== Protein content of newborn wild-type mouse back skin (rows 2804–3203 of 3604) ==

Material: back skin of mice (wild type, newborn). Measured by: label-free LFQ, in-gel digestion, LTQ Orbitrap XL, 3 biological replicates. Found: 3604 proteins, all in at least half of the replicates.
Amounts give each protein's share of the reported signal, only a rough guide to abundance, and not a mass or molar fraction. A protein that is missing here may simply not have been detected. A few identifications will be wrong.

Tmed1 (Transmembrane emp24 domain-containing protein 1) | 11 ppm
Cul7 (Cullin-7) | 11 ppm
Gatd1 (Glutamine amidotransferase-like class 1 domain-containing protein 1) | 11 ppm
Ppfibp1 (Liprin-beta-1) | 11 ppm
Clasp1 (CLIP-associating protein 1) | 11 ppm
Nrm (Nurim) | 11 ppm
Zfr (Zinc finger RNA-binding protein) | 11 ppm
Pole3 (DNA polymerase epsilon subunit 3) | 10 ppm
Galm (Galactose mutarotase) | 10 ppm, found in 2 of 3
Pon2 (Serum paraoxonase/arylesterase 2) | 10 ppm
Nfib (Nuclear factor 1 B-type) | 10 ppm
Ambp (Protein AMBP) | 10 ppm, found in 2 of 3
Xrcc5 (X-ray repair cross-complementing protein 5) | 10 ppm
Cfi (Complement factor I) | 10 ppm
Mesd (LRP chaperone MESD) | 10 ppm, found in 2 of 3
Nt5c2 (Cytosolic purine 5'-nucleotidase) | 10 ppm
Cux1 (Homeobox protein cut-like 1) | 10 ppm
Wdr5 (WD repeat-containing protein 5) | 10 ppm
Vac14 (Protein VAC14 homolog) | 10 ppm
Dera (Deoxyribose-phosphate aldolase) | 10 ppm
Arl2 (ADP-ribosylation factor-like protein 2) | 10 ppm
Pbrm1 (Protein polybromo-1) | 10 ppm
Nrp1 (Neuropilin-1) | 10 ppm
Rab35 (Ras-related protein Rab-35) | 10 ppm
Rras2 (Ras-related protein R-Ras2) | 10 ppm
Camp (Cathelicidin antimicrobial peptide) | 10 ppm
Cd93 (Complement component C1q receptor) | 10 ppm
Srp9 (Signal recognition particle 9 kDa protein) | 10 ppm
Arglu1 (Arginine and glutamate-rich protein 1) | 10 ppm
Il1rn (Interleukin-1 receptor antagonist protein) | 10 ppm
Dhx36 (ATP-dependent DNA/RNA helicase DHX36) | 10 ppm
Dpp9 (Dipeptidyl peptidase 9) | 10 ppm
Syne1 (Nesprin-1) | 10 ppm, found in 2 of 3
Tbc1d15 (TBC1 domain family member 15) | 10 ppm
Pdk1 ([Pyruvate dehydrogenase (acetyl-transferring)] kinase isozyme 1, mitochondrial) | 10 ppm
Mrpl21 (Large ribosomal subunit protein bL21m) | 10 ppm
Nup85 (Nuclear pore complex protein Nup85) | 10 ppm
Ilvbl (2-hydroxyacyl-CoA lyase 2) | 10 ppm
Itm2a (Integral membrane protein 2A) | 9.9 ppm
Thoc5 (THO complex subunit 5 homolog) | 9.9 ppm
Strn4 (Striatin-4) | 9.9 ppm
Sytl1 (Synaptotagmin-like protein 1) | 9.9 ppm
Sh3bp1 (SH3 domain-binding protein 1) | 9.9 ppm
Arsa (Arylsulfatase A) | 9.9 ppm
Bccip (BRCA2 and CDKN1A-interacting protein) | 9.9 ppm
Spag7 (Sperm-associated antigen 7) | 9.9 ppm
Vps53 (Vacuolar protein sorting-associated protein 53 homolog) | 9.9 ppm
Ctr9 (RNA polymerase-associated protein CTR9 homolog) | 9.9 ppm
Ppp2r1b (Serine/threonine-protein phosphatase 2A 65 kDa regulatory subunit A beta isoform) | 9.9 ppm
Rbms2 (RNA-binding motif, single-stranded-interacting protein 2) | 9.8 ppm
Agpat3 (1-acyl-sn-glycerol-3-phosphate acyltransferase gamma) | 9.8 ppm
Vamp4 (Vesicle-associated membrane protein 4) | 9.8 ppm
Ppil3 (Peptidyl-prolyl cis-trans isomerase-like 3) | 9.8 ppm
Nrbp1 (Nuclear receptor-binding protein) | 9.8 ppm
Cdc40 (Pre-mRNA-processing factor 17) | 9.8 ppm
Itgb5 (Integrin beta-5) | 9.8 ppm
Brd3 (Bromodomain-containing protein 3) | 9.7 ppm
Grsf1 (G-rich sequence factor 1) | 9.7 ppm
Chmp2a (Charged multivesicular body protein 2a) | 9.7 ppm
Ccs (Copper chaperone for superoxide dismutase) | 9.7 ppm
Mrpl44 (Large ribosomal subunit protein mL44) | 9.7 ppm
Preb (Guanine nucleotide-exchange factor SEC12) | 9.7 ppm
Anapc1 (Anaphase-promoting complex subunit 1) | 9.7 ppm
Mmgt1 (ER membrane protein complex subunit 5) | 9.7 ppm
Trmt5 (tRNA (guanine(37)-N(1))-methyltransferase) | 9.7 ppm
Nt5c3b (7-methylguanosine phosphate-specific 5'-nucleotidase) | 9.7 ppm
Fmo2 (Dimethylaniline monooxygenase [N-oxide-forming] 2) | 9.7 ppm
Cpq (Carboxypeptidase Q) | 9.7 ppm
Q6PIU9 (Uncharacterized protein FLJ45252 homolog) | 9.7 ppm
Ogfr (Opioid growth factor receptor) | 9.7 ppm
Lpl (Lipoprotein lipase) | 9.7 ppm
Tns1 (Tensin-1) | 9.6 ppm
Commd7 (COMM domain-containing protein 7) | 9.6 ppm
Myo1d (Unconventional myosin-Id) | 9.6 ppm
Slc27a4 (Long-chain fatty acid transport protein 4) | 9.6 ppm
Trip12 (E3 ubiquitin-protein ligase TRIP12) | 9.6 ppm
Rbm17 (Splicing factor 45) | 9.5 ppm
Exoc6b (Exocyst complex component 6B) | 9.5 ppm
Znf22 (Zinc finger protein 22) | 9.5 ppm
Gcdh (Glutaryl-CoA dehydrogenase, mitochondrial) | 9.5 ppm
Hypk (Huntingtin-interacting protein K) | 9.5 ppm
Paox (Peroxisomal N(1)-acetyl-spermine/spermidine oxidase) | 9.5 ppm
Lyrm4 (LYR motif-containing protein 4) | 9.5 ppm
Abr (Active breakpoint cluster region-related protein) | 9.5 ppm
Polr2g (DNA-directed RNA polymerase II subunit RPB7) | 9.5 ppm
Rab23 (Ras-related protein Rab-23) | 9.4 ppm
Lamtor4 (Ragulator complex protein LAMTOR4) | 9.4 ppm
Sdhd (Succinate dehydrogenase [ubiquinone] cytochrome b small subunit, mitochondrial) | 9.4 ppm
Sort1 (Sortilin) | 9.4 ppm
Scamp2 (Secretory carrier-associated membrane protein 2) | 9.4 ppm
Supt6h (Transcription elongation factor SPT6) | 9.4 ppm
Dnm3 (Dynamin-3) | 9.3 ppm
Mrps9 (Small ribosomal subunit protein uS9m) | 9.3 ppm
Hsd17b7 (3-keto-steroid reductase/17-beta-hydroxysteroid dehydrogenase 7) | 9.3 ppm
Itgb1bp2 (Integrin beta-1-binding protein 2) | 9.3 ppm
Ints4 (Integrator complex subunit 4) | 9.3 ppm
Mrps21 (Small ribosomal subunit protein bS21m) | 9.3 ppm
Capns2 (Calpain small subunit 2) | 9.3 ppm
Gripap1 (GRIP1-associated protein 1) | 9.3 ppm
Ppm1b (Protein phosphatase 1B) | 9.3 ppm
Lmo7 (LIM domain only 7) | 9.3 ppm
Trappc5 (Trafficking protein particle complex subunit 5) | 9.3 ppm
Exosc4 (Exosome complex component RRP41) | 9.3 ppm
Col4a1 (Collagen alpha-1(IV) chain) | 9.2 ppm
Lamc2 (Laminin subunit gamma-2) | 9.2 ppm
Mcfd2 (Multiple coagulation factor deficiency protein 2 homolog) | 9.2 ppm
Trarg1 (Trafficking regulator of GLUT4 1) | 9.2 ppm
Ube2o ((E3-independent) E2 ubiquitin-conjugating enzyme UBE2O) | 9.2 ppm
Jak1 (Tyrosine-protein kinase JAK1) | 9.2 ppm
Mrpl1 (Large ribosomal subunit protein uL1m) | 9.2 ppm
Mrpl43 (Large ribosomal subunit protein mL43) | 9.2 ppm
Crybg1 (Crystallin beta-gamma domain containing 1) | 9.2 ppm
Rab12 (Ras-related protein Rab-12) | 9.2 ppm
Grk2/Grk3 (Beta-adrenergic receptor kinase 1) | 9.2 ppm
Lsm12 (Protein LSM12) | 9.1 ppm
Golga7 (Golgin subfamily A member 7) | 9.1 ppm
Ndufv3 (NADH:ubiquinone oxidoreductase core subunit V3) | 9.1 ppm
Cdk6 (Cyclin-dependent kinase 6) | 9.1 ppm
Rpia (Ribose-5-phosphate isomerase) | 9.1 ppm, found in 2 of 3
Acss2 (Acetyl-coenzyme A synthetase, cytoplasmic) | 9.1 ppm
Akr1e2 (1,5-anhydro-D-fructose reductase) | 9.1 ppm
Eln (Elastin) | 9.1 ppm
Dhcr7 (7-dehydrocholesterol reductase) | 9 ppm
Oga (Protein O-GlcNAcase) | 9 ppm
1810009A15Rik (Uncharacterized protein C11orf98 homolog) | 9 ppm
Osbpl8 (Oxysterol-binding protein-related protein 8) | 9 ppm
Lzic (Protein LZIC) | 9 ppm
Papola (Poly(A) polymerase alpha) | 8.9 ppm
Plcg1 (1-phosphatidylinositol 4,5-bisphosphate phosphodiesterase gamma-1) | 8.9 ppm
Praf2 (PRA1 family protein 2) | 8.9 ppm
Sf3b4 (Splicing factor 3B subunit 4) | 8.9 ppm
Wdr11 (WD repeat-containing protein 11) | 8.9 ppm
Coq7 (NADPH-dependent 3-demethoxyubiquinone 3-hydroxylase, mitochondrial) | 8.9 ppm
Frem2 (FRAS1-related extracellular matrix protein 2) | 8.9 ppm
Rfc5 (Replication factor C subunit 5) | 8.9 ppm
Dusp14 (Dual specificity protein phosphatase 14) | 8.8 ppm
Lonp2 (Lon protease homolog 2, peroxisomal) | 8.8 ppm
Ppp1r9b (Neurabin-2) | 8.8 ppm
Pcbd2 (Pterin-4-alpha-carbinolamine dehydratase 2) | 8.8 ppm
C1qtnf3 (Complement C1q tumor necrosis factor-related protein 3) | 8.8 ppm
Mki67 (Proliferation marker protein Ki-67) | 8.7 ppm
Srgap2 (SLIT-ROBO Rho GTPase-activating protein 2) | 8.7 ppm
Birc6 (Dual E2 ubiquitin-conjugating enzyme/E3 ubiquitin-protein ligase BIRC6) | 8.7 ppm
Ncor1 (Nuclear receptor corepressor 1) | 8.7 ppm, found in 2 of 3
Zmpste24 (CAAX prenyl protease 1 homolog) | 8.7 ppm
Prune1 (Exopolyphosphatase PRUNE1) | 8.7 ppm
Dnajc7 (DnaJ homolog subfamily C member 7) | 8.7 ppm
Igkv9-124 (Immunoglobulin kappa chain variable 9-124) | 8.7 ppm
Tbl1xr1 (F-box-like/WD repeat-containing protein TBL1XR1) | 8.7 ppm
Bnip1 (Vesicle transport protein SEC20) | 8.7 ppm
Pgm3 (Phosphoacetylglucosamine mutase) | 8.6 ppm
Vma21 (Vacuolar ATPase assembly integral membrane protein Vma21) | 8.6 ppm
Igkv5-39 (Immunoglobulin kappa variable 5-39) | 8.6 ppm
Cdc16 (Cell division cycle protein 16 homolog) | 8.6 ppm
Cog7 (Conserved oligomeric Golgi complex subunit 7) | 8.6 ppm
Col11a2 (Collagen alpha-2(XI) chain) | 8.6 ppm, found in 2 of 3
Mrps27 (Small ribosomal subunit protein mS27) | 8.6 ppm
Mrps15 (Small ribosomal subunit protein uS15m) | 8.6 ppm
Pakap (PALM2-AKAP2 fusion protein) | 8.6 ppm
Auh (Methylglutaconyl-CoA hydratase, mitochondrial) | 8.6 ppm
Polr2l (DNA-directed RNA polymerases I, II, and III subunit RPABC5) | 8.5 ppm
Mrpl4 (Large ribosomal subunit protein uL4m) | 8.5 ppm
Dhcr24 (Delta(24)-sterol reductase) | 8.5 ppm
Ptpn1 (Tyrosine-protein phosphatase non-receptor type 1) | 8.5 ppm
Mrpl9 (Large ribosomal subunit protein bL9m) | 8.5 ppm
Atg7 (Ubiquitin-like modifier-activating enzyme ATG7) | 8.5 ppm
Stat6 (Signal transducer and transcription activator 6) | 8.5 ppm
Shtn1 (Shootin-1) | 8.5 ppm
Rnf20 (E3 ubiquitin-protein ligase BRE1A) | 8.5 ppm
Bacc1 (BPTF-associated chromatin complex component 1) | 8.5 ppm
Rab3gap2 (Rab3 GTPase-activating protein non-catalytic subunit) | 8.5 ppm
Dhx38 (Pre-mRNA-splicing factor ATP-dependent RNA helicase PRP16) | 8.5 ppm
Papss2 (Bifunctional 3'-phosphoadenosine 5'-phosphosulfate synthase 2) | 8.4 ppm
Vps35l (VPS35 endosomal protein-sorting factor-like) | 8.4 ppm
Mrpl58 (Large ribosomal subunit protein mL62) | 8.4 ppm
Kdelr2 (ER lumen protein-retaining receptor 2) | 8.4 ppm
Kpna1 (Importin subunit alpha-5) | 8.4 ppm
Tmod4 (Tropomodulin-4) | 8.4 ppm
Ccnk (Cyclin-K) | 8.4 ppm
Ubqln4 (Ubiquilin-4) | 8.4 ppm
Sec24a (Protein transport protein Sec24A) | 8.4 ppm
Dnajc3 (DnaJ homolog subfamily C member 3) | 8.3 ppm
Coq5 (2-methoxy-6-polyprenyl-1,4-benzoquinol methylase, mitochondrial) | 8.3 ppm
Stxbp3 (Syntaxin-binding protein 3) | 8.3 ppm
Exosc3 (Exosome complex component RRP40) | 8.2 ppm
Ints7 (Integrator complex subunit 7) | 8.2 ppm
Sgpp1 (Sphingosine-1-phosphate phosphatase 1) | 8.2 ppm
Chl1 (Neural cell adhesion molecule L1-like protein) | 8.2 ppm, found in 2 of 3
Atp6v0a1 (V-type proton ATPase 116 kDa subunit a 1) | 8.2 ppm
Cyp4f39 (Cytochrome P450, family 4, subfamily f, polypeptide 39) | 8.2 ppm
Epn1 (Epsin-1) | 8.2 ppm
Bak1 (Bcl-2 homologous antagonist/killer) | 8.2 ppm
Cdk5 (Cyclin-dependent kinase 5) | 8.1 ppm
Rab38 (Ras-related protein Rab-38) | 8.1 ppm
Mrps6 (Small ribosomal subunit protein bS6m) | 8.1 ppm
Cpm (Carboxypeptidase M) | 8.1 ppm
Brix1 (Ribosome biogenesis protein BRX1 homolog) | 8 ppm
Nudt3 (Diphosphoinositol polyphosphate phosphohydrolase 1) | 8 ppm
Pde6d (Retinal rod rhodopsin-sensitive cGMP 3',5'-cyclic phosphodiesterase subunit delta) | 8 ppm
Cd47 (Leukocyte surface antigen CD47) | 8 ppm
Smap1 (Stromal membrane-associated protein 1) | 8 ppm
Fxn (Frataxin, mitochondrial) | 8 ppm
Crocc (Rootletin) | 8 ppm
Stard5 (StAR-related lipid transfer protein 5) | 7.9 ppm
Ccdc93 (Coiled-coil domain-containing protein 93) | 7.9 ppm
Arfgap2 (ADP-ribosylation factor GTPase-activating protein 2) | 7.9 ppm
Nup43 (Nucleoporin Nup43) | 7.9 ppm
Sccpdh (Saccharopine dehydrogenase-like oxidoreductase) | 7.9 ppm
Armc6 (Armadillo repeat-containing protein 6) | 7.9 ppm, found in 2 of 3
Cwc22 (Pre-mRNA-splicing factor CWC22 homolog) | 7.9 ppm
Usp28 (Ubiquitin carboxyl-terminal hydrolase 28) | 7.9 ppm
Cdk2ap1 (Cyclin-dependent kinase 2-associated protein 1) | 7.8 ppm
Gbf1 (Golgi-specific brefeldin A-resistance guanine nucleotide exchange factor 1) | 7.8 ppm
Letmd1 (LETM1 domain-containing protein 1) | 7.8 ppm
Sh3glb2 (Endophilin-B2) | 7.8 ppm
Mrpl14 (Large ribosomal subunit protein uL14m) | 7.8 ppm
Lsg1 (Large subunit GTPase 1 homolog) | 7.7 ppm, found in 2 of 3
Seh1l (Nucleoporin SEH1) | 7.7 ppm
Guk1 (Guanylate kinase) | 7.7 ppm
Klhl31 (Kelch-like protein 31) | 7.7 ppm
Arln (Sarcoplasmic/endoplasmic reticulum calcium ATPase regulator ARLN) | 7.7 ppm
Psmg3 (Proteasome assembly chaperone 3) | 7.7 ppm
Nup54 (Nuclear pore complex protein Nup54) | 7.7 ppm
RO60 (RNA-binding protein Ro60) | 7.7 ppm
Fyttd1 (UAP56-interacting factor) | 7.7 ppm
Grwd1 (Glutamate-rich WD repeat-containing protein 1) | 7.7 ppm
Tomm5 (Mitochondrial import receptor subunit TOM5 homolog) | 7.6 ppm
Rfc4 (Replication factor C subunit 4) | 7.6 ppm
Ankhd1 (Ankyrin repeat and KH domain containing 1) | 7.6 ppm
Thoc6 (THO complex subunit 6 homolog) | 7.6 ppm, found in 2 of 3
Mpp1 (55 kDa erythrocyte membrane protein) | 7.6 ppm
Prepl (Prolyl endopeptidase-like) | 7.6 ppm
Eif2b4 (Translation initiation factor eIF2B subunit delta) | 7.6 ppm
Ano6 (Anoctamin-6) | 7.6 ppm
Prkcd (Protein kinase C delta type) | 7.6 ppm
Plrg1 (Pleiotropic regulator 1) | 7.6 ppm
Itgb3 (Integrin beta-3) | 7.5 ppm
Psmg2 (Proteasome assembly chaperone 2) | 7.5 ppm
Actr10 (Actin-related protein 10) | 7.5 ppm
Uqcc4 (Ubiquinol-cytochrome c reductase complex assembly factor 4) | 7.5 ppm
Adprs (ADP-ribosylhydrolase ARH3) | 7.5 ppm
Akr1c14 (3-alpha-hydroxysteroid dehydrogenase type 1) | 7.5 ppm
Cdk5rap3 (CDK5 regulatory subunit-associated protein 3) | 7.5 ppm
Eif2b3 (Translation initiation factor eIF2B subunit gamma) | 7.5 ppm, found in 2 of 3
Gtf3c3 (General transcription factor IIIC, polypeptide 3) | 7.4 ppm
Azgp1 (Zinc-alpha-2-glycoprotein) | 7.4 ppm
Gcsh (Glycine cleavage system H protein, mitochondrial) | 7.4 ppm, found in 2 of 3
Ddx50 (ATP-dependent RNA helicase DDX50) | 7.4 ppm
Dnph1 (5-hydroxymethyl-dUMP N-hydrolase) | 7.4 ppm
Me2 (NAD-dependent malic enzyme, mitochondrial) | 7.4 ppm
Osgep (N(6)-L-threonylcarbamoyladenine synthase) | 7.4 ppm
Plpp3 (Phospholipid phosphatase 3) | 7.4 ppm
Mphosph10 (U3 small nucleolar ribonucleoprotein protein MPP10) | 7.4 ppm
Ubl3 (Ubiquitin-like protein 3) | 7.4 ppm
Tbl2 (Transducin beta-like protein 2) | 7.4 ppm
Igkv9-120 (Immunoglobulin kappa chain variable 9-120) | 7.4 ppm
Nek7 (Serine/threonine-protein kinase Nek7) | 7.4 ppm
Ranbp9 (Ran-binding protein 9) | 7.4 ppm
Reep6 (Receptor expression-enhancing protein 6) | 7.3 ppm
Mrps7 (Small ribosomal subunit protein uS7m) | 7.3 ppm
Nup88 (Nuclear pore complex protein Nup88) | 7.3 ppm
Prorsd1 (Prolyl-tRNA synthetase associated domain-containing protein 1) | 7.3 ppm
Nebl (LIM zinc-binding domain-containing Nebulette) | 7.3 ppm
Sgcd (Delta-sarcoglycan) | 7.3 ppm
Olfm4 (Olfactomedin-4) | 7.3 ppm
Hspa12a (Heat shock 70 kDa protein 12A) | 7.2 ppm
Paf1 (RNA polymerase II-associated factor 1 homolog) | 7.2 ppm
Tp53bp1 (TP53-binding protein 1) | 7.2 ppm
Serpinb8 (Serpin B8) | 7.2 ppm, found in 2 of 3
Mrpl22 (Large ribosomal subunit protein uL22m) | 7.2 ppm
Mrpl37 (Large ribosomal subunit protein mL37) | 7.2 ppm
Ubap2 (Ubiquitin-associated protein 2) | 7.2 ppm
Rnf40 (E3 ubiquitin-protein ligase BRE1B) | 7.2 ppm
Entpd2 (Ectonucleoside triphosphate diphosphohydrolase 2) | 7.2 ppm
Dnaja3 (DnaJ homolog subfamily A member 3, mitochondrial) | 7.2 ppm
Polr2j (DNA-directed RNA polymerase II subunit RPB11) | 7.1 ppm
Itga3 (Integrin alpha-3) | 7.1 ppm
Ephb3/Ephb4 (Ephrin type-B receptor 3) | 7.1 ppm
Slc25a22 (Mitochondrial glutamate carrier 1) | 7.1 ppm
Wapl (Wings apart-like protein homolog) | 7.1 ppm
Cmc1 (COX assembly mitochondrial protein homolog) | 7.1 ppm
Sntb2 (Beta-2-syntrophin) | 7.1 ppm
Pdpr (Pyruvate dehydrogenase phosphatase regulatory subunit, mitochondrial) | 7.1 ppm
Leo1 (RNA polymerase-associated protein LEO1) | 7 ppm
Endod1 (Endonuclease domain-containing 1 protein) | 7 ppm
Ftsj3 (pre-rRNA 2'-O-ribose RNA methyltransferase FTSJ3) | 7 ppm
Sypl2 (Synaptophysin-like protein 2) | 7 ppm
Pecr (Peroxisomal trans-2-enoyl-CoA reductase) | 7 ppm
Spryd4 (SPRY domain-containing protein 4) | 7 ppm
Prrx1 (Paired mesoderm homeobox protein 1) | 7 ppm
Agpat2 (1-acyl-sn-glycerol-3-phosphate acyltransferase beta) | 7 ppm, found in 2 of 3
Pcnp (PEST proteolytic signal-containing nuclear protein) | 7 ppm, found in 2 of 3
Rrp12 (RRP12-like protein) | 7 ppm
Ptk2 (Focal adhesion kinase 1) | 6.9 ppm
Fndc3b (Fibronectin type III domain-containing protein 3B) | 6.9 ppm
Rfc1 (Replication factor C subunit 1) | 6.9 ppm
Klk5 (Kallikrein c) | 6.9 ppm
Galk2 (N-acetylgalactosamine kinase) | 6.9 ppm
Smpd4 (Sphingomyelin phosphodiesterase 4) | 6.9 ppm
Tm9sf2 (Transmembrane 9 superfamily member 2) | 6.8 ppm
Chdh (Choline dehydrogenase, mitochondrial) | 6.8 ppm
Prrc2a (Protein PRRC2A) | 6.8 ppm
Dpf2 (Zinc finger protein ubi-d4) | 6.8 ppm
Arsb (Arylsulfatase B) | 6.8 ppm
Htatsf1 (17S U2 SnRNP complex component HTATSF1) | 6.8 ppm
Top3b (DNA topoisomerase 3-beta-1) | 6.8 ppm
Wls (Protein wntless homolog) | 6.7 ppm
Col2a1 (Collagen alpha-1(II) chain) | 6.7 ppm
Irf2bpl (Probable E3 ubiquitin-protein ligase IRF2BPL) | 6.7 ppm
Krt33b (Keratin, type I cuticular Ha3-II) | 6.7 ppm
Ash2l (Set1/Ash2 histone methyltransferase complex subunit ASH2) | 6.7 ppm
Alg5 (Dolichyl-phosphate beta-glucosyltransferase) | 6.6 ppm
Rdh14 (Retinol dehydrogenase 14) | 6.6 ppm
Tmem167a (Protein kish-A) | 6.6 ppm, found in 2 of 3
Eml1 (Echinoderm microtubule-associated protein-like 1) | 6.6 ppm
Sdr39u1 (Epimerase family protein SDR39U1) | 6.6 ppm
Nek9 (Serine/threonine-protein kinase Nek9) | 6.6 ppm
Snx4 (Sorting nexin-4) | 6.6 ppm
Ube2r2 (Ubiquitin-conjugating enzyme E2 R2) | 6.5 ppm, found in 2 of 3
Slmap (Sarcolemmal membrane-associated protein) | 6.5 ppm
Tp63 (Tumor protein 63) | 6.5 ppm
Mrrf (Ribosome-recycling factor, mitochondrial) | 6.5 ppm
Dohh (Deoxyhypusine hydroxylase) | 6.5 ppm
Exosc10 (Exosome complex component 10) | 6.5 ppm
Slc16a3 (Monocarboxylate transporter 4) | 6.5 ppm
Yme1l1 (ATP-dependent zinc metalloprotease YME1L1) | 6.5 ppm
Lox (Protein-lysine 6-oxidase) | 6.5 ppm
Fuca1 (Tissue alpha-L-fucosidase) | 6.5 ppm
Ppp1r10 (Serine/threonine-protein phosphatase 1 regulatory subunit 10) | 6.5 ppm
Fam91a1 (Protein FAM91A1) | 6.5 ppm
Rnmt (mRNA cap guanine-N(7) methyltransferase) | 6.5 ppm
Itga2 (Integrin alpha-2) | 6.5 ppm
Tmem126a (Transmembrane protein 126A) | 6.5 ppm
Stx2 (Syntaxin-2) | 6.5 ppm
Ecm1 (Extracellular matrix protein 1) | 6.5 ppm
Stk38 (Serine/threonine-protein kinase 38) | 6.4 ppm
Stx5 (Syntaxin-5) | 6.4 ppm, found in 2 of 3
Mtr (Methionine synthase) | 6.4 ppm
Cert1 (Ceramide transfer protein) | 6.4 ppm
Oxa1l (Mitochondrial inner membrane protein OXA1L) | 6.4 ppm
Med24 (Mediator of RNA polymerase II transcription subunit 24) | 6.4 ppm
Ppfia1 (Ppfia1 protein) | 6.4 ppm
Cpd (Carboxypeptidase D) | 6.3 ppm
Sec16a (Protein transport protein Sec16A) | 6.3 ppm
Rabep2 (Rab GTPase-binding effector protein 2) | 6.3 ppm
H2bu2/H2bc26/H2bc21 (H2B.U histone 2) | 6.3 ppm
Cox20 (Cytochrome c oxidase assembly protein COX20, mitochondrial) | 6.3 ppm
Dlk1 (Protein delta homolog 1) | 6.3 ppm
Erlin1 (Erlin-1) | 6.3 ppm
Acad11 (Acyl-CoA dehydrogenase family member 11) | 6.2 ppm
Palmd (Palmdelphin) | 6.2 ppm
Naa35 (N-alpha-acetyltransferase 35, NatC auxiliary subunit) | 6.2 ppm
Nemf (Ribosome quality control complex subunit NEMF) | 6.2 ppm
Nhlrc2 (NHL repeat-containing protein 2) | 6.2 ppm
Gss (Glutathione synthetase) | 6.2 ppm
Fadd (FAS-associated death domain protein) | 6.1 ppm, found in 2 of 3
Rragc/Rragd (Ras-related GTP-binding protein C) | 6.1 ppm
Smndc1 (Survival of motor neuron-related-splicing factor 30) | 6.1 ppm
Ghitm (Growth hormone-inducible transmembrane protein) | 6.1 ppm
Xpo4 (Exportin-4) | 6.1 ppm
Rbfox2/Rbfox1 (RNA binding protein fox-1 homolog 2) | 6.1 ppm
Ddx27 (Probable ATP-dependent RNA helicase DDX27) | 6.1 ppm
Pdlim7 (PDZ and LIM domain 7) | 6.1 ppm
Dnttip2 (Deoxynucleotidyltransferase terminal-interacting protein 2) | 6.1 ppm
Bud31 (Protein BUD31 homolog) | 6 ppm
Kyat3 (Kynurenine--oxoglutarate transaminase 3) | 6 ppm
Nubp2 (Cytosolic Fe-S cluster assembly factor NUBP2) | 6 ppm
Lrrc57 (Leucine-rich repeat-containing protein 57) | 6 ppm
Shoc2 (Leucine-rich repeat protein SHOC-2) | 6 ppm
Mrps30 (Large ribosomal subunit protein mL65) | 6 ppm
Cstf1 (Cleavage stimulation factor subunit 1) | 6 ppm
Fkbp14 (Peptidyl-prolyl cis-trans isomerase FKBP14) | 6 ppm
Rhot2 (Mitochondrial Rho GTPase 2) | 6 ppm
Ap1g2 (AP-1 complex subunit gamma-like 2) | 6 ppm, found in 2 of 3
Mrpl27 (Large ribosomal subunit protein bL27m) | 6 ppm, found in 2 of 3
Apoc3 (Apolipoprotein C-III) | 6 ppm
Rufy1 (RUN and FYVE domain-containing protein 1) | 6 ppm
Cpt1a (Carnitine O-palmitoyltransferase 1, liver isoform) | 6 ppm
Mrps5 (Small ribosomal subunit protein uS5m) | 6 ppm
Smap (Small acidic protein) | 6 ppm
Palm (Paralemmin-1) | 6 ppm
Yap1 (Transcriptional coactivator YAP1) | 6 ppm
Golga3 (Golgin subfamily A member 3) | 6 ppm
Acsl4 (Long-chain-fatty-acid--CoA ligase 4) | 5.9 ppm
Gadd45gip1 (Large ribosomal subunit protein mL64) | 5.9 ppm, found in 2 of 3
Selenoi (Ethanolaminephosphotransferase 1) | 5.9 ppm
Psmb8 (Proteasome subunit beta type-8) | 5.9 ppm
Lemd2 (LEM domain-containing protein 2) | 5.9 ppm
Ubxn4 (UBX domain-containing protein 4) | 5.9 ppm
Vps16 (Vacuolar protein sorting-associated protein 16 homolog) | 5.9 ppm
Rab3a (Ras-related protein Rab-3A) | 5.9 ppm
Ube3c (Ubiquitin-protein ligase E3C) | 5.8 ppm
Ncbp3 (Nuclear cap-binding protein subunit 3) | 5.8 ppm
Nfkb2 (Nuclear factor NF-kappa-B p100 subunit) | 5.8 ppm
Aldh1a7 (Aldehyde dehydrogenase, cytosolic 1) | 5.8 ppm, found in 2 of 3
Trio (Triple functional domain protein) | 5.8 ppm
Mrpl53 (Large ribosomal subunit protein mL53) | 5.8 ppm
Nol3 (Nucleolar protein 3) | 5.8 ppm, found in 2 of 3
Mlf2 (Myeloid leukemia factor 2) | 5.8 ppm
Sltm (SAFB-like transcription modulator) | 5.7 ppm